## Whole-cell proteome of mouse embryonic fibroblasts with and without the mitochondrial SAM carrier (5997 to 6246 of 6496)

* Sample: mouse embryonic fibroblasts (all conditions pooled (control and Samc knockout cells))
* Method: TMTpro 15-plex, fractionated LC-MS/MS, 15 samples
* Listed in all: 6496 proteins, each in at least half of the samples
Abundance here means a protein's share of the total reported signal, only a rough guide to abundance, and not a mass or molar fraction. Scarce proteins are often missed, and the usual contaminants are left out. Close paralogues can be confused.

* Eapp – E2F-associated phosphoprotein [Q5BU09]; 10 ppm
* Epn1 – Epsin-1 [Q80VP1]; 10 ppm
* Yae1d1 – MCG16556, isoform CRA_a [Q9DAY6]; 10 ppm
* Zfp275 – Zinc finger protein 275 [G3X904]; 10 ppm
* Mlf2 – Myeloid leukemia factor 2 [Q99KX1]; 10 ppm
* Bin3 – Bridging integrator 3 [Q9JI08]; 10 ppm
* Retreg2 – Reticulophagy regulator 2 [Q6NS82]; 10 ppm
* Katnal1 – Katanin p60 ATPase-containing subunit A-like 1 [Q8K0T4]; 10 ppm
* Ankrd49 – Ankyrin repeat domain-containing protein 49 [Q8VE42]; 10 ppm
* Jmjd1c – Probable JmjC domain-containing histone demethylation protein 2C [Q69ZK6]; 10 ppm
* Astn2 – Astrotactin-2 [Q80Z10]; 10 ppm
* Rhod – Rho-related GTP-binding protein RhoD [P97348]; 10 ppm
* Cbx4 – E3 SUMO-protein ligase CBX4 [O55187]; 10 ppm
* Dennd5b/Dennd5a – DENN domain-containing protein 5B [A2RSQ0]; 10 ppm
* Adamts1 – A disintegrin and metalloproteinase with thrombospondin motifs 1 [P97857]; 10 ppm
* Tanc2 – Protein TANC2 [A2A690]; 10 ppm
* Gemin7 – Gem-associated protein 7 [Q9CWY4]; 10 ppm
* Dixdc1 – Dixin [Q80Y83]; 10 ppm
* Tiam1 – Rho guanine nucleotide exchange factor TIAM1 [Q60610]; 10 ppm
* Lzts2 – Leucine zipper putative tumor suppressor 2 [Q91YU6]; 10 ppm
* Casp9 – Caspase-9 [Q8C3Q9]; 10 ppm
* Spp1 – Osteopontin [P10923]; 10 ppm
* Slc35a1 – CMP-sialic acid transporter [Q61420]; 10 ppm
* Acot13 – Acyl-coenzyme A thioesterase 13 [Q9CQR4]; 10 ppm
* Dynlt1 – Dynein light chain Tctex-type 1 [P51807]; 10 ppm
* Hmgn3 – High mobility group nucleosome-binding domain-containing protein 3 [Q9DCB1]; 10 ppm
* Srxn1 – Sulfiredoxin-1 [Q9D975]; 10 ppm
* Nudt4/Nudt11/Nudt10 – Diphosphoinositol polyphosphate phosphohydrolase 2 [Q8R2U6]; 10 ppm
* Arln – Sarcoplasmic/endoplasmic reticulum calcium ATPase regulator ARLN [Q99M08]; 10 ppm
* Mtx3 – Metaxin 3 [D3YTP3]; 10 ppm
* Cdyl – Chromodomain Y-like protein [Q9WTK2]; 10 ppm
* Ptdss1 – Phosphatidylserine synthase 1 [Q99LH2]; 10 ppm
* Arhgef10l – Rho guanine nucleotide exchange factor 10-like protein [A2AWP8]; 10 ppm
* Ccdc61 – Centrosomal protein CCDC61 [Q3UJV1]; 10 ppm
* Ripor2 – Rho family-interacting cell polarization regulator 2 [Q80U16]; 10 ppm
* Rara – Retinoic acid receptor alpha [P11416]; 10 ppm
* Rapgef2 – Rap guanine nucleotide exchange factor 2 [Q8CHG7]; 10 ppm
* Ppp6r2 – Serine/threonine-protein phosphatase 6 regulatory subunit 2 [Q8R3Q2]; 10 ppm
* Fgfr1 – Fibroblast growth factor receptor 1 [P16092]; 10 ppm
* Arid4a – AT-rich interactive domain-containing protein 4A [F8VPQ2]; 10 ppm
* Pex6 – Peroxisomal ATPase PEX6 [Q99LC9]; 9.9 ppm
* Pde4a – 3',5'-cyclic-AMP phosphodiesterase 4A [O89084]; 9.9 ppm
* Dot1l – Histone-lysine N-methyltransferase, H3 lysine-79 specific [Q6XZL8]; 9.9 ppm
* Gse1 – Genetic suppressor element 1 [Q3U3C9]; 9.9 ppm
* Gpc6 – Glypican-6 [Q9R087]; 9.9 ppm
* Cradd – Death domain-containing protein CRADD [O88843]; 9.9 ppm
* Zfp36l1 – mRNA decay activator protein ZFP36L1 [P23950]; 9.8 ppm
* Rfx5 – DNA-binding protein Rfx5 [Q9JL61]; 9.8 ppm
* Erf – ETS domain-containing transcription factor ERF [P70459]; 9.8 ppm
* Wdfy2 – WD repeat and FYVE domain-containing protein 2 [Q8BUB4]; 9.8 ppm
* Antxr2 – Anthrax toxin receptor 2 [Q6DFX2]; 9.8 ppm
* Fbxo11 – F-box only protein 11 [Q7TPD1]; 9.8 ppm
* Lrig1 – Leucine-rich repeats and immunoglobulin-like domains protein 1 [P70193]; 9.8 ppm
* Hps6 – BLOC-2 complex member HPS6 [Q8BLY7]; 9.8 ppm
* Tmem192 – Transmembrane protein 192 [Q9CXT7]; 9.8 ppm
* Gtf2a2 – Transcription initiation factor IIA subunit 2 [Q80ZM7]; 9.8 ppm
* Haspin – Serine/threonine-protein kinase haspin [Q9Z0R0]; 9.8 ppm
* Cep76 – Centrosomal protein of 76 kDa [Q0VEJ0]; 9.8 ppm
* Parp10 – Protein mono-ADP-ribosyltransferase PARP10 [Q8CIE4]; 9.8 ppm
* Csgalnact2 – Chondroitin sulfate N-acetylgalactosaminyltransferase 2 [Q8C1F4]; 9.8 ppm
* Pam – Peptidyl-glycine alpha-amidating monooxygenase [P97467]; 9.7 ppm
* Adck1 – AarF domain-containing protein kinase 1 [Q9D0L4]; 9.7 ppm
* Mus81 – Structure-specific endonuclease subunit MUS81 [Q91ZJ0]; 9.7 ppm
* Mief1 – Mitochondrial dynamics protein MID51 [Q8BGV8]; 9.7 ppm
* Letmd1 – LETM1 domain-containing protein 1 [Q924L1]; 9.7 ppm
* Ercc6 – DNA excision repair protein ERCC-6 [F8VPZ5]; 9.7 ppm
* Znf367 – Zinc finger protein 367 [Q0VDT2]; 9.7 ppm
* Rab2b – Ras-related protein Rab-2B [P59279]; 9.7 ppm
* Stk16 – Serine/threonine-protein kinase 16 [O88697]; 9.6 ppm
* Zhx1 – Zinc fingers and homeoboxes protein 1 [P70121]; 9.6 ppm
* Aktip – AKT-interacting protein [Q64362]; 9.6 ppm
* Fam234a – Protein FAM234A [Q8C0Z1]; 9.6 ppm
* Lrrc8e – Volume-regulated anion channel subunit LRRC8E [Q66JT1]; 9.6 ppm
* Ap4m1 – AP-4 complex subunit mu-1 [Q9JKC7]; 9.6 ppm
* Tmem260 – Protein O-mannosyl-transferase TMEM260 [Q8BMD6]; 9.6 ppm
* Pgghg – Protein-glucosylgalactosylhydroxylysine glucosidase [Q8BP56]; 9.5 ppm
* Myl6b – Myosin light chain 6B [Q8CI43]; 9.5 ppm
* Rangrf – Ran guanine nucleotide release factor [Q9JIB0]; 9.5 ppm
* Ugcg – Ceramide glucosyltransferase [O88693]; 9.5 ppm
* Mtmr9 – Myotubularin-related protein 9 [Q9Z2D0]; 9.5 ppm
* Trit1 – tRNA dimethylallyltransferase [Q80UN9]; 9.4 ppm
* Rab6b – Ras-related protein Rab-6B [P61294]; 9.4 ppm
* Dlg5 – Disks large homolog 5 [E9Q9R9]; 9.4 ppm
* Fbxl18 – F-box and leucine-rich repeat protein 18 [E9PYR1]; 9.3 ppm
* Arvcf – Splicing regulator ARVCF [P98203]; 9.3 ppm
* Cmc1 – COX assembly mitochondrial protein homolog [Q9CPZ8]; 9.3 ppm
* Patj – InaD-like protein [Q63ZW7]; 9.3 ppm
* Zdhhc18 – Palmitoyltransferase ZDHHC18 [Q5Y5T2]; 9.3 ppm
* Sbf2 – Myotubularin-related protein 13 [E9PXF8]; 9.3 ppm
* Ptcd2 – Pentatricopeptide repeat-containing protein 2, mitochondrial [Q8R3K3]; 9.3 ppm
* Usp54 – Ubiquitin carboxyl-terminal hydrolase 54 [Q8BL06]; 9.3 ppm
* Kif21b – Kinesin-like protein KIF21B [Q9QXL1]; 9.2 ppm
* Myo15a – Unconventional myosin-XV [Q9QZZ4]; 9.2 ppm
* Cep57 – Centrosomal protein of 57 kDa [Q8CEE0]; 9.2 ppm
* Donson – Protein downstream neighbor of Son [Q9QXP4]; 9.2 ppm
* Irf2 – Interferon regulatory factor 2 [P23906]; 9.1 ppm
* Sytl2 – Synaptotagmin-like protein 2 [Q99N50]; 9.1 ppm
* Ankrd40 – Ankyrin repeat domain-containing protein 40 [Q5SUE8]; 9.1 ppm
* Vps13b – Intermembrane lipid transfer protein VPS13B [Q80TY5]; 9.1 ppm
* Arl6ip4 – ADP-ribosylation factor-like protein 6-interacting protein 4 [Q9JM93]; 9.1 ppm
* Dsp – Desmoplakin [E9Q557]; 9.1 ppm
* Arhgap22 – Rho GTPase-activating protein 22 [Q8BL80]; 9.1 ppm
* Gtf3c6 – General transcription factor 3C polypeptide 6 [Q9D8P7]; 9.1 ppm
* Patz1 – POZ (BTB) and AT hook-containing zinc finger 1 [Q5NBY9]; 9.1 ppm
* Alkbh4 – Alpha-ketoglutarate-dependent dioxygenase alkB homolog 4 [Q9D8F1]; 9.1 ppm
* Fpgs – Folylpolyglutamate synthase, mitochondrial [P48760]; 9 ppm
* Fas – Tumor necrosis factor receptor superfamily member 6 [P25446]; 9 ppm
* Zfyve26 – Zinc finger FYVE domain-containing protein 26 [Q5DU37]; 9 ppm
* Irs1 – Insulin receptor substrate 1 [P35569]; 9 ppm
* Alcam – CD166 antigen [Q61490]; 9 ppm
* Epn3 – Epsin-3 [Q91W69]; 9 ppm
* Fam193b – Protein FAM193B [Q3U2K0]; 9 ppm
* Taf8 – Transcription initiation factor TFIID subunit 8 [Q9EQH4]; 9 ppm
* Adat1 – tRNA-specific adenosine deaminase 1 [Q9JHI2]; 9 ppm
* Galnt10 – Polypeptide N-acetylgalactosaminyltransferase 10 [Q6P9S7]; 9 ppm
* Sphk2 – Sphingosine kinase 2 [Q9JIA7]; 8.9 ppm
* Znf106 – Zinc finger protein 106 [O88466]; 8.9 ppm
* Smpd1 – Sphingomyelin phosphodiesterase [Q04519]; 8.9 ppm
* Setd6 – N-lysine methyltransferase SETD6 [Q9CWY3]; 8.9 ppm
* Trappc10 – Trafficking protein particle complex subunit 10 [Q3TLI0]; 8.9 ppm
* Mto1 – 5-taurinomethyluridine-[tRNA] synthase subunit MTO1, mitochondrial [Q923Z3]; 8.9 ppm
* Sgo1 – Shugoshin 1 [Q9CXH7]; 8.9 ppm
* Rbbp8 – DNA endonuclease RBBP8 [Q80YR6]; 8.8 ppm
* Fam118a – Protein FAM118A [Q91YN1]; 8.8 ppm
* Zbtb17 – Zinc finger and BTB domain-containing protein 17 [Q60821]; 8.8 ppm
* S100a16 – Protein S100-A16 [Q9D708]; 8.8 ppm
* Wdr59 – GATOR2 complex protein WDR59 [Q8C0M0]; 8.8 ppm
* Tpd52l1 – Tumor protein D53 [O54818]; 8.8 ppm
* Zc4h2 – Zinc finger C4H2 domain-containing protein [Q68FG0]; 8.8 ppm
* Appbp2 – Amyloid protein-binding protein 2 [Q9DAX9]; 8.7 ppm
* Cpt1c – Palmitoyl thioesterase CPT1C [Q8BGD5]; 8.7 ppm
* Mettl9 – Protein-L-histidine N-pros-methyltransferase [Q9EPL4]; 8.7 ppm
* Baz2b – Bromodomain adjacent to zinc finger domain protein 2B [A2AUY4]; 8.7 ppm
* Kiaa0753 – Protein moonraker [Q6A000]; 8.7 ppm
* Rnf216 – E3 ubiquitin-protein ligase RNF216 [P58283]; 8.7 ppm
* Fhip1b – FHF complex subunit HOOK-interacting protein 1B [Q3U2I3]; 8.7 ppm
* Snrnp48 – U11/U12 small nuclear ribonucleoprotein 48 kDa protein [Q9D361]; 8.7 ppm
* Wwp2 – NEDD4-like E3 ubiquitin-protein ligase WWP2 [Q9DBH0]; 8.6 ppm
* Plcb4 – 1-phosphatidylinositol 4,5-bisphosphate phosphodiesterase [Q91UZ1]; 8.6 ppm
* Pdk1 – [Pyruvate dehydrogenase (acetyl-transferring)] kinase isozyme 1, mitochondrial [Q8BFP9]; 8.6 ppm
* Txndc11 – Thioredoxin domain-containing protein 11 [Q8K2W3]; 8.6 ppm
* Sdhd – Succinate dehydrogenase [ubiquinone] cytochrome b small subunit, mitochondrial [Q9CXV1]; 8.6 ppm
* Mns1 – Meiosis-specific nuclear structural protein 1 [Q61884]; 8.6 ppm
* Lpcat4 – Lysophospholipid acyltransferase LPCAT4 [Q6NVG1]; 8.6 ppm
* Rere – Arginine-glutamic acid dipeptide repeats protein [Q80TZ9]; 8.5 ppm
* Magee1 – Melanoma-associated antigen E1 [Q6PCZ4]; 8.5 ppm
* Hook2 – Protein Hook homolog 2 [Q7TMK6]; 8.5 ppm
* Adck5 – Uncharacterized aarF domain-containing protein kinase 5 [Q80V03]; 8.5 ppm
* Kdm3a – Lysine-specific demethylase 3A [Q6PCM1]; 8.5 ppm
* Mink1/Tnik – Misshapen-like kinase 1 [Q9JM52]; 8.5 ppm
* Rbfa – Putative ribosome-binding factor A, mitochondrial [Q6P3B9]; 8.5 ppm
* Ssh1 – Protein phosphatase Slingshot homolog 1 [Q76I79]; 8.5 ppm
* Nup42 – Nucleoporin NUP42 [Q8CIC2]; 8.5 ppm
* Cyth2 – Cytohesin-2 [P63034]; 8.4 ppm
* Sh2b1 – SH2B adapter protein 1 [Q91ZM2]; 8.4 ppm
* Xylt2 – Xylosyltransferase 2 [Q9EPL0]; 8.4 ppm
* Brwd1 – Bromodomain and WD repeat-containing protein 1 [Q921C3]; 8.4 ppm
* Ctdspl – CTD small phosphatase-like protein [P58465]; 8.4 ppm
* Ncoa3 – Nuclear receptor coactivator 3 [O09000]; 8.4 ppm
* Klhdc2 – Kelch domain-containing protein 2 [Q4G5Y1]; 8.4 ppm
* Tmub1 – Transmembrane and ubiquitin-like domain-containing protein 1 [Q9JMG3]; 8.4 ppm
* Mpg – DNA-3-methyladenine glycosylase [Q04841]; 8.4 ppm
* Gdpgp1 – GDP-D-glucose phosphorylase 1 [Q3TLS3]; 8.4 ppm
* Eola1 – Protein EOLA1 [Q9D1F3]; 8.3 ppm
* Ppp1r13b – Apoptosis-stimulating of p53 protein 1 [Q62415]; 8.3 ppm
* Bicra – BRD4-interacting chromatin-remodeling complex-associated protein [F8VPZ9]; 8.3 ppm
* Mcm9 – DNA helicase MCM9 [Q2KHI9]; 8.3 ppm
* Exo1 – Exonuclease 1 [Q9QZ11]; 8.3 ppm
* Ift20 – Intraflagellar transport protein 20 homolog [Q61025]; 8.3 ppm
* Pou2f1/Pou2f3/Pou2f2 – POU domain, class 2, transcription factor 1 [P25425]; 8.2 ppm
* Acap3 – ArfGAP with coiled-coil, ankyrin repeat and PH domains 3 [Q6NXL5]; 8.2 ppm
* Recql4 – ATP-dependent DNA helicase Q4 [Q75NR7]; 8.2 ppm
* Cmc2 – COX assembly mitochondrial protein 2 homolog [Q8K199]; 8.2 ppm
* Ice1 – Little elongation complex subunit 1 [E9Q286]; 8.2 ppm
* Odc1 – Ornithine decarboxylase [P00860]; 8.2 ppm
* Rbp1 – Retinol-binding protein 1 [Q00915]; 8.1 ppm
* Abraxas1 – BRCA1-A complex subunit Abraxas 1 [Q8BPZ8]; 8.1 ppm
* Man1a1 – Mannosyl-oligosaccharide 1,2-alpha-mannosidase IA [P45700]; 8.1 ppm
* Uba7 – Ubiquitin-like modifier-activating enzyme 7 [Q9DBK7]; 8.1 ppm
* Gng7 – Guanine nucleotide-binding protein G(I)/G(S)/G(O) subunit gamma-7 [Q61016]; 8.1 ppm
* Dync2i2 – Cytoplasmic dynein 2 intermediate chain 2 [Q5U4F6]; 8.1 ppm
* Pkp2 – Plakophilin-2 [Q9CQ73]; 8.1 ppm
* Orc5 – Origin recognition complex subunit 5 [Q9WUV0]; 8 ppm
* Ago3 – Protein argonaute-3 [Q8CJF9]; 8 ppm
* Vldlr – Very low-density lipoprotein receptor [P98156]; 8 ppm
* Mafg – Transcription factor MafG [O54790]; 8 ppm
* Dmac2l – ATP synthase subunit s, mitochondrial [Q9CRA7]; 8 ppm
* Gbp3 – Guanylate-binding protein 3 [Q61107]; 8 ppm
* Cgas – Cyclic GMP-AMP synthase [Q8C6L5]; 8 ppm
* Znf280d – Zinc finger protein 280D [Q68FE8]; 8 ppm
* Bcam – Basal cell adhesion molecule [Q9R069]; 8 ppm
* Agap3 – Arf-GAP with GTPase, ANK repeat and PH domain-containing protein 3 [Q8VHH5]; 8 ppm
* Alg13 – UDP-N-acetylglucosamine transferase subunit ALG13 [Q9D8C3]; 7.9 ppm
* Cep350 – Centrosome-associated protein 350 [E9Q309]; 7.9 ppm
* Zbed3 – Zinc finger BED domain-containing protein 3 [Q9D0L1]; 7.9 ppm
* Dapp1 – Dual adapter for phosphotyrosine and 3-phosphotyrosine and 3-phosphoinositide [Q9QXT1]; 7.9 ppm
* Thap11 – THAP domain-containing protein 11 [Q9JJD0]; 7.9 ppm
* R3hdm2 – R3H domain-containing protein 2 [Q80TM6]; 7.9 ppm
* Gm4907 – Predicted gene 4907 [B1AXB9]; 7.9 ppm
* Mtmr3 – Phosphatidylinositol-3,5-bisphosphate 3-phosphatase MTMR3 [Q8K296]; 7.9 ppm
* Arl2bp – ADP-ribosylation factor-like protein 2-binding protein [Q9D385]; 7.9 ppm
* Msln – Mesothelin [Q61468]; 7.9 ppm
* Znf654 – Zinc finger protein 654 [Q9DAU9]; 7.9 ppm
* Sdhaf3 – Succinate dehydrogenase assembly factor 3, mitochondrial [Q8BQU3]; 7.8 ppm
* Appl2 – DCC-interacting protein 13-beta [Q8K3G9]; 7.8 ppm
* Parp14 – Protein mono-ADP-ribosyltransferase PARP14 [Q2EMV9]; 7.8 ppm
* Nubpl – Iron-sulfur cluster transfer protein NUBPL [Q9CWD8]; 7.8 ppm
* Slc25a25 – Mitochondrial adenyl nucleotide antiporter SLC25A25 [A2ASZ8]; 7.8 ppm
* Sh2d1b/Sh2d1b2 – SH2 domain-containing protein 1B [O35324]; 7.8 ppm
* Vezt – Vezatin [Q3ZK22]; 7.8 ppm
* Zbtb11 – Zinc finger and BTB domain-containing protein 11 [G5E8B9]; 7.8 ppm
* Scrn3 – Secernin-3 [Q3TMH2]; 7.7 ppm
* Cenpk – Centromere protein K [Q9ESN5]; 7.7 ppm
* Snx14 – Sorting nexin-14 [Q8BHY8]; 7.7 ppm
* Pja2 – E3 ubiquitin-protein ligase Praja-2 [Q80U04]; 7.7 ppm
* Slc25a16 – Solute carrier family 25 member 16 [Q8C0K5]; 7.6 ppm
* F8a1 – 40-kDa huntingtin-associated protein [Q00558]; 7.6 ppm
* Dusp9 – Dual specificity protein phosphatase [Q7TNL7]; 7.6 ppm
* Ccndbp1 – Cyclin-D1-binding protein 1 [Q3TVC7]; 7.6 ppm
* Antkmt – Adenine nucleotide translocase lysine N-methyltransferase [Q501J2]; 7.6 ppm
* Tnfrsf12a – Tumor necrosis factor receptor superfamily member 12A [Q9CR75]; 7.6 ppm
* Pacc1 – Proton-activated chloride channel [Q9D771]; 7.6 ppm
* Foxo3 – Forkhead box protein O3 [Q9WVH4]; 7.6 ppm
* Capn15 – Calpain-15 [Q9JLG8]; 7.6 ppm
* Ino80 – Chromatin-remodeling ATPase INO80 [Q6ZPV2]; 7.6 ppm
* Hgfac – Hepatocyte growth factor activator serine protease [Q9R098]; 7.6 ppm
* Pkp4 – Plakophilin-4 [Q68FH0]; 7.6 ppm
* Khdrbs3 – KH domain-containing, RNA-binding, signal transduction-associated protein 3 [Q9R226]; 7.5 ppm
* Ap3m2 – AP-3 complex subunit mu-2 [Q8R2R9]; 7.5 ppm
* Mfsd5 – Molybdate-anion transporter [Q921Y4]; 7.5 ppm
* Ercc5 – DNA excision repair protein ERCC-5 [P35689]; 7.5 ppm
* Kyat1 – Kynurenine--oxoglutarate transaminase 1 [Q8BTY1]; 7.5 ppm
* Trappc6a – Trafficking protein particle complex subunit 6A [Q78XR0]; 7.5 ppm
* Wdr24 – GATOR2 complex protein WDR24 [Q8CFJ9]; 7.5 ppm
* Ppm1l – Protein phosphatase 1L [Q8BHN0]; 7.5 ppm
* Secisbp2l – Selenocysteine insertion sequence-binding protein 2-like [Q6A098]; 7.5 ppm
* Slc25a32 – Solute carrier family 25 member 32 [Q8BMG8]; 7.5 ppm
* Brf1 – Transcription factor IIIB 90 kDa subunit [Q8CFK2]; 7.5 ppm
* Dtl – Denticleless protein homolog [Q3TLR7]; 7.5 ppm
* Tbpl1 – TATA box-binding protein-like 1 [P62340]; 7.4 ppm
* Hykk – Hydroxylysine kinase [Q5U5V2]; 7.4 ppm
* Stard3 – StAR-related lipid transfer protein 3 [Q61542]; 7.4 ppm
* Pla2g6 – 85/88 kDa calcium-independent phospholipase A2 [P97819]; 7.4 ppm
* Sh3bp2 – SH3 domain-binding protein 2 [Q06649]; 7.3 ppm
* Ap1g2 – AP-1 complex subunit gamma-like 2 [O88512]; 7.3 ppm
* Usp6nl – USP6 N-terminal-like protein [Q80XC3]; 7.3 ppm
* Tent2 – Poly(A) RNA polymerase GLD2 [Q91YI6]; 7.3 ppm
* Vgll3 – Transcription cofactor vestigial-like protein 3 [P85442]; 7.3 ppm
* Atxn1l – Ataxin-1-like [P0C7T6]; 7.3 ppm
* Traf3ip2 – E3 ubiquitin ligase TRAF3IP2 [Q8N7N6]; 7.3 ppm